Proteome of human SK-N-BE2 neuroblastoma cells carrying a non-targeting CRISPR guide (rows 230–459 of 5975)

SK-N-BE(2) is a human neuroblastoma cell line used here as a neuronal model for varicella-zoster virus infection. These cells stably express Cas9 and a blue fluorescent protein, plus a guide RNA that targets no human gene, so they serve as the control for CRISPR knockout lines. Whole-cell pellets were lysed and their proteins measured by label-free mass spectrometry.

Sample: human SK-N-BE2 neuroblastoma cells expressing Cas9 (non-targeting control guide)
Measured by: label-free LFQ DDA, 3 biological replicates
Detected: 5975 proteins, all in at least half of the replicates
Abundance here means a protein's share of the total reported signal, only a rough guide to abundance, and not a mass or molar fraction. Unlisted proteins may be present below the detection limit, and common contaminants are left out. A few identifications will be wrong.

Small ribosomal subunit protein uS15 (RPS13)	900 ppm
Dolichyl-diphosphooligosaccharide--protein glycosyltransferase subunit 1 (RPN1)	880 ppm
SERPINE1 mRNA-binding protein 1 (SERBP1)	880 ppm
Leucine-rich repeat-containing protein 59 (LRRC59)	870 ppm
Large ribosomal subunit protein uL6 (RPL9)	870 ppm
Bifunctional phosphoribosylaminoimidazole carboxylase/phosphoribosylaminoimidazole succinocarboxamide synthetase (PAICS)	870 ppm
Actin, alpha cardiac muscle 1 (ACTC1/ACTA2/ACTG2/…)	870 ppm
26S proteasome non-ATPase regulatory subunit 2 (PSMD2)	870 ppm
Heterogeneous nuclear ribonucleoprotein A/B (HNRNPAB)	870 ppm
KH domain-containing, RNA-binding, signal transduction-associated protein 1 (KHDRBS1)	860 ppm
ATP-dependent RNA helicase DDX1 (DDX1)	860 ppm
Lupus La protein (SSB)	860 ppm
Large ribosomal subunit protein uL1 (RPL10A)	850 ppm
Elongation factor 1-beta (EEF1B2)	850 ppm
Small ribosomal subunit protein uS11 (RPS14)	850 ppm
Histone-binding protein RBBP4 (RBBP4)	850 ppm
Brain acid soluble protein 1 (BASP1)	850 ppm
Vinculin (VCL)	850 ppm
Tyrosine 3-monooxygenase (TH)	840 ppm
Aspartate aminotransferase, mitochondrial (GOT2)	840 ppm
Sarcoplasmic/endoplasmic reticulum calcium ATPase 2 (ATP2A2)	840 ppm
Inorganic pyrophosphatase (PPA1)	830 ppm
Collagen alpha-1(III) chain (COL3A1)	830 ppm
SWI/SNF-related matrix-associated actin-dependent regulator of chromatin subfamily A member 5 (SMARCA5)	830 ppm
RNA-binding protein FUS (FUS)	830 ppm
Isoleucine--tRNA ligase, cytoplasmic (IARS1)	820 ppm
Nucleosome assembly protein 1-like 1 (NAP1L1)	820 ppm
ATP-dependent RNA helicase DHX15 (DHX15)	820 ppm
Serine/arginine repetitive matrix protein 2 (SRRM2)	810 ppm
Importin-5 (IPO5)	810 ppm
Thioredoxin (TXN)	810 ppm
Dihydropyrimidinase-related protein 5 (DPYSL5)	810 ppm
Protein RCC2 (RCC2)	810 ppm
Chloride intracellular channel protein 1 (CLIC1)	800 ppm
Prosaposin (PSAP)	800 ppm
DNA replication licensing factor MCM3 (MCM3)	800 ppm
Ras GTPase-activating protein-binding protein 1 (G3BP1)	800 ppm
Alpha-actinin-1 (ACTN1)	790 ppm
Trifunctional enzyme subunit beta, mitochondrial (HADHB)	790 ppm
Staphylococcal nuclease domain-containing protein 1 (SND1)	790 ppm
E3 SUMO-protein ligase RanBP2 (RANBP2)	790 ppm
General transcription factor II-I (GTF2I)	780 ppm
Splicing factor 3A subunit 1 (SF3A1)	780 ppm
Serine/arginine-rich splicing factor 3 (SRSF3)	770 ppm
Superoxide dismutase [Cu-Zn] (SOD1)	770 ppm
Citrate synthase, mitochondrial (CS)	760 ppm
Large ribosomal subunit protein eL27 (RPL27)	760 ppm
Cellular retinoic acid-binding protein 1 (CRABP1)	750 ppm
Stathmin (STMN1)	750 ppm
14-3-3 protein gamma (YWHAG)	750 ppm
DNA topoisomerase 2-alpha (TOP2A)	750 ppm
Tubulin beta-2B chain (TUBB2B)	750 ppm
116 kDa U5 small nuclear ribonucleoprotein component (EFTUD2)	750 ppm
DNA replication licensing factor MCM4 (MCM4)	740 ppm
Large ribosomal subunit protein uL22 (RPL17)	740 ppm
Filamin-C (FLNC)	730 ppm
RuvB-like 1 (RUVBL1)	730 ppm
3-hydroxyacyl-CoA dehydrogenase type-2 (HSD17B10)	730 ppm
Pre-mRNA-processing factor 19 (PRPF19)	720 ppm
Lamin-B2 (LMNB2)	720 ppm
Kinectin (KTN1)	720 ppm
Isocitrate dehydrogenase [NADP], mitochondrial (IDH2)	710 ppm
Large ribosomal subunit protein uL11 (RPL12)	710 ppm
Small ribosomal subunit protein uS10 (RPS20)	710 ppm
Proliferating cell nuclear antigen (PCNA)	710 ppm
Large ribosomal subunit protein uL15 (RPL27A)	710 ppm
14-3-3 protein beta/alpha (YWHAB)	710 ppm
Histone H2B type 1-M (H2BC14)	700 ppm
Kinesin-1 heavy chain (KIF5B)	700 ppm
Phosphoserine aminotransferase (PSAT1)	700 ppm
Valine--tRNA ligase (VARS1)	700 ppm
Fumarate hydratase, mitochondrial (FH)	700 ppm
Large ribosomal subunit protein P1 (RPLP1)	690 ppm
Heterogeneous nuclear ribonucleoprotein D-like (HNRNPDL)	690 ppm
Small ribosomal subunit protein eS27 (RPS27)	690 ppm
Elongation factor 1-alpha 2 (EEF1A2)	690 ppm
Small ribosomal subunit protein eS6 (RPS6)	680 ppm
Adenylyl cyclase-associated protein 1 (CAP1)	680 ppm
Tubulin beta-3 chain (TUBB3)	680 ppm
Coatomer subunit alpha (COPA)	670 ppm
RNA-binding protein 14 (RBM14)	670 ppm
DNA repair nuclease/redox regulator APEX1 (APEX1)	670 ppm
Hsc70-interacting protein (ST13/ST13P5)	670 ppm
Arginine--tRNA ligase, cytoplasmic (RARS1)	670 ppm
Nucleolar protein 56 (NOP56)	670 ppm
Malate dehydrogenase, cytoplasmic (MDH1)	670 ppm
Calcyclin-binding protein (CACYBP)	670 ppm
26S proteasome regulatory subunit 7 (PSMC2)	660 ppm
Protein S100-A6 (S100A6)	660 ppm
RuvB-like 2 (RUVBL2)	650 ppm
Large ribosomal subunit protein eL21 (RPL21)	650 ppm
Ran-specific GTPase-activating protein (RANBP1)	650 ppm
Annexin A6 (ANXA6)	650 ppm
Ubiquitin-conjugating enzyme E2 N (UBE2N)	650 ppm
THO complex subunit 4 (ALYREF)	650 ppm
Heat shock protein 75 kDa, mitochondrial (TRAP1)	640 ppm
Cell cycle and apoptosis regulator protein 2 (CCAR2)	640 ppm
Small ribosomal subunit protein uS8 (RPS15A)	640 ppm
Stalled ribosome sensor GCN1 (GCN1)	640 ppm
Aconitate hydratase, mitochondrial (ACO2)	630 ppm
Ribosomal L1 domain-containing protein 1 (RSL1D1)	630 ppm
Large ribosomal subunit protein eL20 (RPL18A)	630 ppm
Septin-11 (SEPTIN11)	630 ppm
Annexin A5 (ANXA5)	630 ppm
Thioredoxin-dependent peroxide reductase, mitochondrial (PRDX3)	630 ppm
Heterogeneous nuclear ribonucleoprotein H3 (HNRNPH3)	630 ppm
Serine hydroxymethyltransferase, mitochondrial (SHMT2)	630 ppm
Large ribosomal subunit protein uL14 (RPL23)	630 ppm
Aldo-keto reductase family 1 member B1 (AKR1B1)	620 ppm
High mobility group protein B2 (HMGB2)	620 ppm
Small ribosomal subunit protein eS25 (RPS25)	620 ppm
DNA replication licensing factor MCM5 (MCM5)	620 ppm
DNA replication licensing factor MCM6 (MCM6)	620 ppm
Large ribosomal subunit protein eL28 (RPL28)	610 ppm
Rho GDP-dissociation inhibitor 1 (ARHGDIA)	610 ppm
Tubulin alpha-1A chain (TUBA1A/TUBA3D/TUBA3C/…)	610 ppm
Delta-1-pyrroline-5-carboxylate synthase (ALDH18A1)	610 ppm
Unconventional myosin-Ib (MYO1B)	610 ppm
Large ribosomal subunit protein eL15 (RPL15)	610 ppm
Protein RRP5 homolog (PDCD11)	610 ppm
Nuclear migration protein nudC (NUDC)	600 ppm
Thyroid hormone receptor-associated protein 3 (THRAP3)	600 ppm
Large ribosomal subunit protein eL31 (RPL31)	600 ppm
Eukaryotic translation initiation factor 3 subunit B (EIF3B)	600 ppm
Aspartate--tRNA ligase, cytoplasmic (DARS1)	600 ppm
Proteasome subunit alpha type-1 (PSMA1)	600 ppm
DNA replication licensing factor MCM7 (MCM7)	600 ppm
Eukaryotic translation initiation factor 2 subunit 1 (EIF2S1)	600 ppm
Acetyl-CoA acetyltransferase, mitochondrial (ACAT1)	600 ppm
Trifunctional purine biosynthetic protein adenosine-3 (GART)	590 ppm
Protein arginine N-methyltransferase 1 (PRMT1)	590 ppm
Exportin-1 (XPO1)	590 ppm
ELAV-like protein 1 (ELAVL1)	590 ppm
Complement component 1 Q subcomponent-binding protein, mitochondrial (C1QBP)	590 ppm
Large ribosomal subunit protein eL30 (RPL30)	590 ppm
Barrier-to-autointegration factor (BANF1)	580 ppm
Ubiquitin carboxyl-terminal hydrolase 5 (USP5)	580 ppm
RNA-splicing ligase RtcB homolog (RTCB)	580 ppm
26S proteasome non-ATPase regulatory subunit 11 (PSMD11)	580 ppm
Glucose-6-phosphate 1-dehydrogenase (G6PD)	580 ppm
Large ribosomal subunit protein uL5 (RPL11)	580 ppm
Small ribosomal subunit protein eS26 (RPS26/RPS26P11)	580 ppm
MICOS complex subunit MIC60 (IMMT)	570 ppm
Septin-2 (SEPTIN2)	570 ppm
Histone H2AX (H2AX/H2AC1)	570 ppm
Tropomyosin alpha-4 chain (TPM4)	570 ppm
Ubiquitin-associated protein 2-like (UBAP2L)	560 ppm
Sodium/potassium-transporting ATPase subunit alpha-1 (ATP1A1)	560 ppm
Ras GTPase-activating-like protein IQGAP1 (IQGAP1)	560 ppm
Nucleolar and coiled-body phosphoprotein 1 (NOLC1)	560 ppm
Heterogeneous nuclear ribonucleoprotein U-like protein 2 (HNRNPUL2)	560 ppm
Jupiter microtubule associated homolog 1 (JPT1)	560 ppm
Large ribosomal subunit protein uL13 (RPL13A)	560 ppm
Large ribosomal subunit protein eL24 (RPL24)	560 ppm
F-actin-capping protein subunit beta (CAPZB)	560 ppm
Peptidyl-prolyl cis-trans isomerase FKBP10 (FKBP10)	560 ppm
TATA-binding protein-associated factor 2N (TAF15)	560 ppm
DNA damage-binding protein 1 (DDB1)	560 ppm
Large ribosomal subunit protein eL22 (RPL22)	560 ppm
Ran GTPase-activating protein 1 (RANGAP1)	550 ppm
Large ribosomal subunit protein eL19 (RPL19)	550 ppm
Importin subunit alpha-1 (KPNA2)	550 ppm
Catenin alpha-1 (CTNNA1)	550 ppm
Lactoylglutathione lyase (GLO1)	550 ppm
Large ribosomal subunit protein eL32 (RPL32)	550 ppm
Alanine--tRNA ligase, cytoplasmic (AARS1)	550 ppm
Serine/threonine-protein phosphatase PP1-beta catalytic subunit (PPP1CB)	550 ppm
Cytoskeleton-associated protein 4 (CKAP4)	550 ppm
Chloride intracellular channel protein 4 (CLIC4)	540 ppm
Fermitin family homolog 2 (FERMT2)	540 ppm
26S proteasome non-ATPase regulatory subunit 1 (PSMD1)	540 ppm
Splicing factor U2AF 65 kDa subunit (U2AF2)	540 ppm
Nucleolar protein 58 (NOP58)	540 ppm
Septin-7 (SEPTIN7)	540 ppm
ATP-binding cassette sub-family E member 1 (ABCE1)	540 ppm
Structural maintenance of chromosomes protein 1A (SMC1A)	540 ppm
Phosphoribosylformylglycinamidine synthase (PFAS)	530 ppm
Histone H3-7 (H3-7)	530 ppm
Threonine--tRNA ligase 1, cytoplasmic (TARS1)	530 ppm
Proliferation marker protein Ki-67 (MKI67)	530 ppm
DNA replication licensing factor MCM2 (MCM2)	520 ppm
Proteasome subunit alpha type-5 (PSMA5)	520 ppm
26S proteasome regulatory subunit 4 (PSMC1)	520 ppm
Eukaryotic translation initiation factor 3 subunit C (EIF3C/EIF3CL)	520 ppm
Bridge-like lipid transfer protein family member 3A (BLTP3A)	520 ppm
Large ribosomal subunit protein uL24 (RPL26)	520 ppm
Cold shock domain-containing protein E1 (CSDE1)	510 ppm
Obg-like ATPase 1 (OLA1)	510 ppm
Proteasome subunit alpha type-6 (PSMA6)	510 ppm
Large ribosomal subunit protein eL36 (RPL36)	510 ppm
ATP-dependent RNA helicase DDX18 (DDX18)	510 ppm
Myb-binding protein 1A (MYBBP1A)	510 ppm
Argininosuccinate synthase (ASS1)	510 ppm
Proteasome subunit beta type-1 (PSMB1)	510 ppm
rRNA 2'-O-methyltransferase fibrillarin (FBL)	510 ppm
Metastasis-associated protein MTA2 (MTA2)	510 ppm
PC4 and SFRS1-interacting protein (PSIP1)	510 ppm
Prostaglandin E synthase 3 (PTGES3)	510 ppm
Thymosin beta-10 (TMSB10)	510 ppm
Thioredoxin domain-containing protein 5 (TXNDC5)	510 ppm
Serrate RNA effector molecule homolog (SRRT)	500 ppm
Destrin (DSTN)	500 ppm
Structural maintenance of chromosomes protein 3 (SMC3)	500 ppm
Poly(U)-binding-splicing factor PUF60 (PUF60)	500 ppm
26S proteasome regulatory subunit 6B (PSMC4)	490 ppm
Histone deacetylase 2 (HDAC2)	490 ppm
Small nuclear ribonucleoprotein Sm D3 (SNRPD3)	490 ppm
Protein DEK (DEK)	490 ppm
Serine/arginine-rich splicing factor 7 (SRSF7)	490 ppm
Large ribosomal subunit protein eL14 (RPL14)	490 ppm
SWI/SNF-related matrix-associated actin-dependent regulator of chromatin subfamily A member 4 (SMARCA4)	490 ppm
S-adenosylmethionine synthase isoform type-2 (MAT2A)	490 ppm
Guanine nucleotide-binding protein G(I)/G(S)/G(T) subunit beta-1 (GNB1)	490 ppm
Lon protease homolog, mitochondrial (LONP1)	480 ppm
Cytoskeleton-associated protein 5 (CKAP5)	480 ppm
Alcohol dehydrogenase class-3 (ADH5)	480 ppm
Bcl-2-associated transcription factor 1 (BCLAF1)	480 ppm
Pinin (PNN)	480 ppm
26S proteasome regulatory subunit 8 (PSMC5)	480 ppm
26S proteasome regulatory subunit 10B (PSMC6)	480 ppm
Alpha-aminoadipic semialdehyde dehydrogenase (ALDH7A1)	480 ppm
Eukaryotic translation initiation factor 2 subunit 3 (EIF2S3/EIF2S3B)	480 ppm
Myosin light polypeptide 6 (MYL6)	470 ppm
Ras-related protein Rab-7a (RAB7A)	470 ppm
Protein PRRC2C (PRRC2C)	470 ppm
WD repeat-containing protein 1 (WDR1)	470 ppm
Eukaryotic translation initiation factor 2 subunit 2 (EIF2S2)	470 ppm
Lysine--tRNA ligase (KARS1)	470 ppm
Methionine--tRNA ligase, cytoplasmic (MARS1)	470 ppm
Coatomer subunit gamma-1 (COPG1)	470 ppm